== ERLEC1 (Uncharacterized protein), Gallus gallus [F1NCV8] ==

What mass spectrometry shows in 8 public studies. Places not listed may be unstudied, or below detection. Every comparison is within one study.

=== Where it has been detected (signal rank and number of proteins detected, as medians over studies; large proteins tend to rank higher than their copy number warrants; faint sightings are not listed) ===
- bursa of Fabricius (Gallus gallus with Reticuloendotheliosis virus): rank 1800 of 5600 (1 study)
- embryonic fibroblasts: rank 1200 of 2300 (1 study)
- DT40 cells: rank 2200 of 6100 (1 study)
- liver: rank 2500 of 5300 (1 study)
- midbrain: rank 2900 of 5800 (1 study)
- brain: rank 4100 of 6300 (1 study)
- chondrogenic micromass culture: rank 4000 of 5900 (1 study)

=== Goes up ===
- day 15 vs day 1 of chondrogenic culture — chondrogenic micromass cultures from chicken embryonic limb bud chondroprogenitor cells — 3x (n=3)
- day 6 vs day 1 of chondrogenic culture — chondrogenic micromass cultures from chicken embryonic limb bud chondroprogenitor cells — 2.4x (n=3)

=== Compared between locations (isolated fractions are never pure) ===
- migrasomes (collagen) vs cell body — Gallus gallus embryo cells — 3.1x higher (n=3)
- migrasomes (trypsin) vs cell body — Gallus gallus embryo cells — 2.4x higher (n=2)